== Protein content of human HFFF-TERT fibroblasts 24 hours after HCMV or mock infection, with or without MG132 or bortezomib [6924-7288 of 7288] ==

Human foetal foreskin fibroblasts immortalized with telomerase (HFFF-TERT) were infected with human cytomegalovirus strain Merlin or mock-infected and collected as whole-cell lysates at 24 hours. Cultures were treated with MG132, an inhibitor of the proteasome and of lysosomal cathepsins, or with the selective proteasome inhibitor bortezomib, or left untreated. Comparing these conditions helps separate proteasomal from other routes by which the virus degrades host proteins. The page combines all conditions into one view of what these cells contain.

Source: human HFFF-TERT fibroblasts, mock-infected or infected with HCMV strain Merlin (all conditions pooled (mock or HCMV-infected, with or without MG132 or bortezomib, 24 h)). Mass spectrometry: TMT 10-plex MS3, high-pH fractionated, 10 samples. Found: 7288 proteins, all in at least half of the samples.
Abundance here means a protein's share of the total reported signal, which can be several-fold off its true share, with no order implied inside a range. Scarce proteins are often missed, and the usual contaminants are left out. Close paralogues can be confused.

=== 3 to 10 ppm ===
ABAT (4-aminobutyrate aminotransferase, mitochondrial); ABHD6 (Monoacylglycerol lipase ABHD6); ADNP2 (Activity-dependent neuroprotector homeobox protein 2); AGPAT4 (1-acyl-sn-glycerol-3-phosphate acyltransferase delta); ALPL (Alkaline phosphatase, tissue-nonspecific isozyme); AMACR (Alpha-methylacyl-CoA racemase); AMIGO2 (Amphoterin-induced protein 2); ARHGAP22 (Rho GTPase-activating protein 22); ARHGAP28 (Rho GTPase-activating protein 28); ARL4D (ADP-ribosylation factor-like protein 4D); ARMCX4 (Armadillo repeat-containing X-linked protein 4); ARSL (Arylsulfatase L); ASB3 (Ankyrin repeat and SOCS box protein 3); ATG13 (Autophagy-related protein 13).
ATP6V1G2 (V-type proton ATPase subunit G 2); BAHD1 (Bromo adjacent homology domain-containing 1 protein); BET1L (BET1-like protein); BLOC1S6 (Biogenesis of lysosome-related organelles complex 1 subunit 6); BLTP3A (Bridge-like lipid transfer protein family member 3A); BRMS1 (Breast cancer metastasis-suppressor 1); BRPF1 (Peregrin); BTBD10 (BTB/POZ domain-containing protein 10); C11orf96 (Uncharacterized protein C11orf96); C2orf69 (Mitochondrial protein C2orf69); C6orf47 (Uncharacterized protein C6orf47); C7orf25 (UPF0415 protein C7orf25); CAPN15 (Calpain-15); CBFA2T2 (Protein CBFA2T2).
CC2D2A (Coiled-coil and C2 domain-containing protein 2A); CCDC82 (Coiled-coil domain-containing protein 82); CDKN1B (Cyclin-dependent kinase inhibitor 1B); CENPK (Centromere protein K); CENPQ (Centromere protein Q); CEP152 (Centrosomal protein of 152 kDa); CEPT1 (Choline/ethanolaminephosphotransferase 1); CFAP410 (Cilia- and flagella-associated protein 410); CGNL1 (Cingulin-like protein 1); CHKA (Choline kinase alpha); CHKB (Choline/ethanolamine kinase); CMIP (C-Maf-inducing protein); CMPK2 (UMP-CMP kinase 2, mitochondrial); CNOT7 (CCR4-NOT transcription complex subunit 7).
COA1 (Cytochrome c oxidase assembly factor 1 homolog); COP1 (E3 ubiquitin-protein ligase COP1); CORIN (Atrial natriuretic peptide-converting enzyme); CREB1 (Cyclic AMP-responsive element-binding protein 1); CREB3 (Cyclic AMP-responsive element-binding protein 3); CTDSPL2 (CTD small phosphatase-like protein 2); CUL9 (Cullin-9); CVC2 (Capsid vertex component 2) from Human cytomegalovirus; DAD1 (Dolichyl-diphosphooligosaccharide--protein glycosyltransferase subunit DAD1); DCAF15 (DDB1- and CUL4-associated factor 15); DDX59 (Probable ATP-dependent RNA helicase DDX59); DEAF1 (Deformed epidermal autoregulatory factor 1 homolog); DGKH (Diacylglycerol kinase eta); DNAAF9 (Dynein axonemal assembly factor 9).
DPF3 (Zinc finger protein DPF3); DPH2 (2-(3-amino-3-carboxypropyl)histidine synthase subunit 2); DPYSL4 (Dihydropyrimidinase-related protein 4); DSE (Dermatan-sulfate epimerase); DTNBP1 (Dysbindin); DTWD2 (tRNA-uridine aminocarboxypropyltransferase 2); DYNLT2B (Dynein light chain Tctex-type protein 2B); EEIG1 (Early estrogen-induced gene 1 protein); EFS (Embryonal Fyn-associated substrate); EID1 (EP300-interacting inhibitor of differentiation 1); EIF2AK1 (Eukaryotic translation initiation factor 2-alpha kinase 1); EIF3C (Eukaryotic translation initiation factor 3 subunit C); ELP5 (Elongator complex protein 5); EMC10 (ER membrane protein complex subunit 10).
ENTPD4 (Ectonucleoside triphosphate diphosphohydrolase 4); ENTR1 (Endosome-associated-trafficking regulator 1); EPC2 (Enhancer of polycomb homolog 2); EPHA5 (Ephrin type-A receptor 5); EPSTI1 (Epithelial-stromal interaction protein 1); ERRFI1 (ERBB receptor feedback inhibitor 1); ETAA1 (Ewing's tumor-associated antigen 1); EVA1A (Protein eva-1 homolog A); EXOSC4 (Exosome complex component RRP41); FAM111B (Serine protease FAM111B); FAM168B (Myelin-associated neurite-outgrowth inhibitor); FAM3A (Protein FAM3A); FAM98C (Protein FAM98C); FBXO42 (F-box only protein 42).
FEM1A (Protein fem-1 homolog A); FEM1B (Protein fem-1 homolog B); FLRT2 (Leucine-rich repeat transmembrane protein FLRT2); FOSB (Protein FosB); FOXP4 (Forkhead box protein P4); FRMD8 (FERM domain-containing protein 8); FRS2 (Fibroblast growth factor receptor substrate 2); FSAF1 (40S small subunit processome assembly factor 1); FSIP2 (Fibrous sheath-interacting protein 2); GAS2L1 (GAS2-like protein 1); GAS6 (Growth arrest-specific protein 6); GCAT (2-amino-3-ketobutyrate coenzyme A ligase, mitochondrial); GDAP1 (Ganglioside-induced differentiation-associated protein 1); GGACT (Gamma-glutamylaminecyclotransferase).
GIMAP2 (GTPase IMAP family member 2); GINS1 (DNA replication complex GINS protein PSF1); GLMP (Glycosylated lysosomal membrane protein); GNPTG (N-acetylglucosamine-1-phosphotransferase subunit gamma); GOLM1 (Golgi membrane protein 1); GPT2 (Alanine aminotransferase 2); GPX1 (Glutathione peroxidase 1); GRPEL2 (GrpE protein homolog 2, mitochondrial); GSTZ1 (Maleylacetoacetate isomerase); HACE1 (E3 ubiquitin-protein ligase HACE1); HDAC6 (Protein deacetylase HDAC6); HECW1 (E3 ubiquitin-protein ligase HECW1); HIKESHI (Protein Hikeshi); HMGXB3 (HMG domain-containing protein 3).
HSD17B14 (L-fucose dehydrogenase); HTRA2 (Serine protease HTRA2, mitochondrial); HYI (Putative hydroxypyruvate isomerase); ID2 (DNA-binding protein inhibitor ID-2); ID3 (DNA-binding protein inhibitor ID-3); ID4 (DNA-binding protein inhibitor ID-4); IFRD2 (Interferon-related developmental regulator 2); IFT22 (Intraflagellar transport protein 22 homolog); IFT52 (Intraflagellar transport protein 52 homolog); IL1R1 (Interleukin-1 receptor type 1); ILRUN (Protein ILRUN); INO80B (INO80 complex subunit B); INTS15 (Integrator complex subunit 15); IPPK (Inositol-pentakisphosphate 2-kinase).
IRF1 (Interferon regulatory factor 1); ISYNA1 (Inositol-3-phosphate synthase 1); ITGB1BP1 (Integrin beta-1-binding protein 1); KANSL3 (KAT8 regulatory NSL complex subunit 3); KAT6B (Histone acetyltransferase KAT6B); KCTD15 (BTB/POZ domain-containing protein KCTD15); KCTD2 (BTB/POZ domain-containing protein KCTD2); KCTD6 (BTB/POZ domain-containing protein KCTD6); KDM2B (Lysine-specific demethylase 2B); KLF6 (Krueppel-like factor 6); KMT2B (Histone-lysine N-methyltransferase 2B); KMT2C (Histone-lysine N-methyltransferase 2C); KNSTRN (Small kinetochore-associated protein); KRIT1 (Krev interaction trapped protein 1).
KRT19 (Keratin, type I cytoskeletal 19); KSR1 (Kinase suppressor of Ras 1); LBH (Protein LBH); LETMD1 (LETM1 domain-containing protein 1); LIX1L (LIX1-like protein); LMTK2 (Serine/threonine-protein kinase LMTK2); LRP2 (Low-density lipoprotein receptor-related protein 2); LRRC20 (Leucine-rich repeat-containing protein 20); LYSMD3 (LysM and putative peptidoglycan-binding domain-containing protein 3); MACROD2 (ADP-ribose glycohydrolase MACROD2); MAD2L1BP (MAD2L1-binding protein); MAOA (Amine oxidase [flavin-containing] A); MAP3K5 (Mitogen-activated protein kinase kinase kinase 5); MAP4K2 (Mitogen-activated protein kinase kinase kinase kinase 2).
MAX (Protein max); MBLAC2 (Acyl-coenzyme A thioesterase MBLAC2); MCOLN1 (Mucolipin-1); MED19 (Mediator of RNA polymerase II transcription subunit 19); MED21 (Mediator of RNA polymerase II transcription subunit 21); METTL2A (tRNA N(3)-cytidine methyltransferase METTL2A); MINDY4 (Probable ubiquitin carboxyl-terminal hydrolase MINDY-4); MLST8 (Target of rapamycin complex subunit LST8); MOCOS (Molybdenum cofactor sulfurase); MRNIP (MRN complex-interacting protein); MRPL18 (Large ribosomal subunit protein uL18m); MRPL42 (Large ribosomal subunit protein mL42); MRPS14 (Small ribosomal subunit protein uS14m); MRPS21 (Small ribosomal subunit protein bS21m).
MSL1 (Male-specific lethal 1 homolog); MSMO1 (Methylsterol monooxygenase 1); MSRB2 (Methionine-R-sulfoxide reductase B2, mitochondrial); MTF1 (Metal regulatory transcription factor 1); MTF2 (Metal-response element-binding transcription factor 2); MYC (Myc proto-oncogene protein); NAA30 (N-alpha-acetyltransferase 30); NAA38 (N-alpha-acetyltransferase 38, NatC auxiliary subunit); NADSYN1 (Glutamine-dependent NAD(+) synthetase); NAF1 (H/ACA ribonucleoprotein complex non-core subunit NAF1); NAP1L5 (Nucleosome assembly protein 1-like 5); NCS1 (Neuronal calcium sensor 1); NDFIP1 (NEDD4 family-interacting protein 1); NDUFA3 (NADH dehydrogenase [ubiquinone] 1 alpha subcomplex subunit 3).
NDUFAF1 (Complex I intermediate-associated protein 30, mitochondrial); NDUFAF8 (NADH dehydrogenase [ubiquinone] 1 alpha subcomplex assembly factor 8); NECTIN1 (Nectin-1); NHEJ1 (Non-homologous end-joining factor 1); NHSL1 (NHS-like protein 1); NPM3 (Nucleoplasmin-3); NPR2 (Atrial natriuretic peptide receptor 2); NR4A1 (Nuclear receptor subfamily 4immunitygroup A member 1); NRBP2 (Nuclear receptor-binding protein 2); NRF1 (Nuclear respiratory factor 1); NTM (Neurotrimin); NTN1 (Netrin-1); NUDT16 (U8 snoRNA-decapping enzyme); NUDT3 (Diphosphoinositol polyphosphate phosphohydrolase 1).
OBSCN (Obscurin); OSGIN1 (Oxidative stress-induced growth inhibitor 1); OTUD3 (OTU domain-containing protein 3); OTUD5 (OTU domain-containing protein 5); OXSM (3-oxoacyl-[acyl-carrier-protein] synthase, mitochondrial); PARL (Presenilin-associated rhomboid-like protein, mitochondrial); PATJ (InaD-like protein); PCDHGB5 (Protocadherin gamma-B5); PDE6D (Retinal rod rhodopsin-sensitive cGMP 3',5'-cyclic phosphodiesterase subunit delta); PDK1 ([Pyruvate dehydrogenase (acetyl-transferring)] kinase isozyme 1, mitochondrial); PDSS2 (All trans-polyprenyl-diphosphate synthase PDSS2); PECR (Peroxisomal trans-2-enoyl-CoA reductase); PEF1 (Peflin); PHF12 (PHD finger protein 12).
PIAS2 (E3 SUMO-protein ligase PIAS2); PIGO (GPI ethanolamine phosphate transferase 3, catalytic subunit); PIMREG (Protein PIMREG); PITPNC1 (Cytoplasmic phosphatidylinositol transfer protein 1); PKP4 (Plakophilin-4); PLD2 (Phospholipase D2); PLSCR3 (Phospholipid scramblase 3); PMAIP1 (Phorbol-12-myristate-13-acetate-induced protein 1); PODXL (Podocalyxin); POGK (Pogo transposable element with KRAB domain); POLI (DNA polymerase iota); POLR2D (DNA-directed RNA polymerase II subunit RPB4); POM121C (Nuclear envelope pore membrane protein POM 121C); POPDC1 (Popeye domain-containing protein 1).
POT1 (Protection of telomeres protein 1); POU2F1 (POU domain, class 2, transcription factor 1); PPP1R3D (Protein phosphatase 1 regulatory subunit 3D); PREX1 (Phosphatidylinositol 3,4,5-trisphosphate-dependent Rac exchanger 1 protein); PROSER2 (Proline and serine-rich protein 2); PSD4 (PH and SEC7 domain-containing protein 4); PSTPIP2 (Proline-serine-threonine phosphatase-interacting protein 2); PYCARD (Apoptosis-associated speck-like protein containing a CARD); R3HDM2 (R3H domain-containing protein 2); RAD54B (DNA repair and recombination protein RAD54B); RBM4B (RNA-binding protein 4B); RBMXL3 (RNA-binding motif protein, X-linked-like-3); RCAN3 (Calcipressin-3); RETREG2 (Reticulophagy regulator 2).
RETREG3 (Reticulophagy regulator 3); RHOQ (Rho-related GTP-binding protein RhoQ); RLIM (E3 ubiquitin-protein ligase RLIM); RNF145 (RING finger protein 145); RNF149 (E3 ubiquitin-protein ligase RNF149); RNF216 (E3 ubiquitin-protein ligase RNF216); RNF8 (E3 ubiquitin-protein ligase RNF8); RNFT1 (E3 ubiquitin-protein ligase RNFT1); RPP14 (Ribonuclease P protein subunit p14); RPS6KB2 (Ribosomal protein S6 kinase beta-2); RRN3 (RNA polymerase I-specific transcription initiation factor RRN3); RSBN1L (Lysine-specific demethylase RSBN1L); RTKN (Rhotekin); RUBCN (Run domain Beclin-1-interacting and cysteine-rich domain-containing protein).
RUNDC1 (RUN domain-containing protein 1); RUNX1T1 (Protein CBFA2T1); RUSC1 (AP-4 complex accessory subunit RUSC1); SCAI (Protein SCAI); SCARA3 (Scavenger receptor class A member 3); SCARB1 (Scavenger receptor class B member 1); SCLT1 (Sodium channel and clathrin linker 1); SDC3 (Syndecan-3); SDHC (Succinate dehydrogenase cytochrome b560 subunit, mitochondrial); SEC11C (Signal peptidase complex catalytic subunit SEC11C); SELENOO (Protein adenylyltransferase SelO, mitochondrial); SENP5 (Sentrin-specific protease 5); SETD5 (Histone-lysine N-methyltransferase SETD5); SFR1 (Swi5-dependent recombination DNA repair protein 1 homolog).
SFXN4 (Sideroflexin-4); SGF29 (SAGA-associated factor 29); SH2B1 (SH2B adapter protein 1); SIRT3 (NAD-dependent protein deacetylase sirtuin-3, mitochondrial); SIRT6 (NAD-dependent protein deacylase sirtuin-6); SIX4 (Homeobox protein SIX4); SKA1 (SKA complex subunit 1); SKAP2 (Src kinase-associated phosphoprotein 2); SLC37A4 (Glucose-6-phosphate exchanger SLC37A4); SLC39A11 (Zinc transporter ZIP11); SLC39A7 (Zinc transporter SLC39A7); SLC43A3 (Equilibrative nucleobase transporter 1); SLC9A6 (Sodium/hydrogen exchanger 6); SLC9A9 (Sodium/hydrogen exchanger 9).
SMAD1 (Mothers against decapentaplegic homolog 1); SMCR8 (Guanine nucleotide exchange protein SMCR8); SMYD2 (N-lysine methyltransferase SMYD2); SNRNP27 (U4/U6.U5 small nuclear ribonucleoprotein 27 kDa protein); SP140L (Nuclear body protein SP140-like protein); SP2 (Transcription factor Sp2); SPICE1 (Spindle and centriole-associated protein 1); SPRY2 (Protein sprouty homolog 2); SRF (Serum response factor); STARD3 (StAR-related lipid transfer protein 3); STARD3NL (STARD3 N-terminal-like protein); STARD9 (StAR-related lipid transfer protein 9); STRA6 (Receptor for retinol uptake STRA6); SUPT3H (Transcription initiation protein SPT3 homolog).
SURF1 (Surfeit locus protein 1); SYPL1 (Synaptophysin-like protein 1); SYPL2 (Synaptophysin-like protein 2); SZT2 (KICSTOR complex protein SZT2); TADA1 (Transcriptional adapter 1); TAF10 (Transcription initiation factor TFIID subunit 10); TARS3 (Threonine--tRNA ligase 2, cytoplasmic); TBC1D12 (TBC1 domain family member 12); TBC1D22B (TBC1 domain family member 22B); TBX2 (T-box transcription factor TBX2); TDRP (Testis development-related protein); TENT2 (Poly(A) RNA polymerase GLD2); TFAP4 (Transcription factor AP-4); TGIF1 (Homeobox protein TGIF1).
TIMM17B (Mitochondrial import inner membrane translocase subunit Tim17-B); TIMM8B (Mitochondrial import inner membrane translocase subunit Tim8 B); TIPIN (TIMELESS-interacting protein); TMEM120B (Transmembrane protein 120B); TMEM200A (Transmembrane protein 200A); TMUB1 (Transmembrane and ubiquitin-like domain-containing protein 1); TNFRSF10D (Tumor necrosis factor receptor superfamily member 10D); TNFRSF12A (Tumor necrosis factor receptor superfamily member 12A); TOB2 (Protein Tob2); TRAF3 (TNF receptor-associated factor 3); TRAPPC14 (Trafficking protein particle complex subunit 14); TRM2 (Tripartite terminase subunit 2) from Human cytomegalovirus; TRPM6 (Transient receptor potential cation channel subfamily M member 6); TRX2 (Triplex capsid protein 2) from Human cytomegalovirus.
TSHZ3 (Teashirt homolog 3); TSR2 (Pre-rRNA-processing protein TSR2 homolog); TTC12 (Tetratricopeptide repeat protein 12); TTC31 (Tetratricopeptide repeat protein 31); TUBGCP4 (Gamma-tubulin complex component 4); TUBGCP6 (Gamma-tubulin complex component 6); TXNDC11 (Thioredoxin domain-containing protein 11); TYMS (Thymidylate synthase); UBAC2 (Ubiquitin-associated domain-containing protein 2); UBE2E1 (Ubiquitin-conjugating enzyme E2 E1); UBE2G2 (Ubiquitin-conjugating enzyme E2 G2); UGCG (Ceramide glucosyltransferase); UL33 (G-protein coupled receptor homolog UL33) from Human cytomegalovirus; ULBP3 (UL16-binding protein 3).
UNC119 (Protein unc-119 homolog A); UNG (Uracil-DNA glycosylase); US15 (Membrane protein US15) from Human cytomegalovirus; US2 (Unique short US2 glycoprotein) from Human cytomegalovirus; US30 (Uncharacterized protein US30) from Human cytomegalovirus; USP1 (Ubiquitin carboxyl-terminal hydrolase 1); USP18 (Ubl carboxyl-terminal hydrolase 18); USP30 (Ubiquitin carboxyl-terminal hydrolase 30); WDR25 (WD repeat-containing protein 25); WDR41 (WD repeat-containing protein 41); WDR83 (WD repeat domain-containing protein 83); YY1AP1 (YY1-associated protein 1); ZBTB41 (Zinc finger and BTB domain-containing protein 41); ZFAND2B (AN1-type zinc finger protein 2B).
ZFPM2 (Zinc finger protein ZFPM2); ZKSCAN1 (Zinc finger protein with KRAB and SCAN domains 1); ZMAT5 (Zinc finger matrin-type protein 5); ZNF292 (Zinc finger protein 292); ZNF324 (Zinc finger protein 324A); ZNF362 (Zinc finger protein 362); ZNF444 (Zinc finger protein 444); ZNF654 (Zinc finger protein 654); ZNF703 (Zinc finger protein 703); ZNF746 (Zinc finger protein 746); ZNF770 (Zinc finger protein 770); ZNF808 (Zinc finger protein 808); ZZZ3 (ZZ-type zinc finger-containing protein 3).

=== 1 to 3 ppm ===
SLC10A7 (Sodium/bile acid cotransporter 7); UBXN8 (UBX domain-containing protein 8).